**STE50 (Protein STE50) in Saccharomyces cerevisiae**

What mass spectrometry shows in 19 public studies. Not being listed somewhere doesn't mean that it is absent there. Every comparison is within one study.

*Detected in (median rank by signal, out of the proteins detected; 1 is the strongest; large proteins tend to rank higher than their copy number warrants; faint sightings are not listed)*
• cultured cells; #2400 of 4200 (12 studies, middle half 1800 to 2700)

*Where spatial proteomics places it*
• cytosol; yeast cells

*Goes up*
• 42 °C for 60 min vs 25 °C, Hsf1-depleted Msn2/4-deleted cells, in Saccharomyces cerevisiae cells: 4× (n=3)
• Hsf1 depletion with Msn2/Msn4 deletion vs wild type, at 37 °C for 60 min, in Saccharomyces cerevisiae cells: quantified only in Mutant pellet 37C (n=3)

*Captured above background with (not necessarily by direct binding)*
• Hsp78-GFP pull-down vs control pull-down, in anti-GFP pull-downs from Saccharomyces cerevisiae cells grown in galactose medium: quantified only in WT Hsp78-GFP (n=4)

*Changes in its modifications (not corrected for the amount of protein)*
• S202 phosphorylation (P25344): 8 days of starvation vs exponential growth, both untreated, in Saccharomyces cerevisiae cells grown in SD medium: quantified only in exponential untreated (n=3)
• S202 phosphorylation (P25344): nitrogen starvation vs exponential growth, wild type, in Saccharomyces cerevisiae wild-type cells grown in synthetic dextrose complete medium: 1.5× higher (n=6)
• S211 phosphorylation (P25344): starvation vs exponential growth, in Saccharomyces cerevisiae BY4741 cells: 1.7× higher (n=2)
• S240 phosphorylation (P25344): rim15 deletion vs wild type, both treated with rapamycin for 1 h, in Saccharomyces cerevisiae cells grown in synthetic dextrose complete medium: 3.4× higher (n=3)
• S248 phosphorylation (P25344): rim15 deletion vs wild type, both treated with rapamycin for 1 h, in Saccharomyces cerevisiae cells grown in synthetic dextrose complete medium: 4× higher (n=3)
• T244 phosphorylation (P25344): rim15 deletion vs wild type, both treated with rapamycin for 1 h, in Saccharomyces cerevisiae cells grown in synthetic dextrose complete medium: 3.3× higher (n=3)
• T244 and/or S248 phosphorylation (P25344): starvation vs exponential growth, in Saccharomyces cerevisiae BY4741 cells: 2.9× higher (n=2)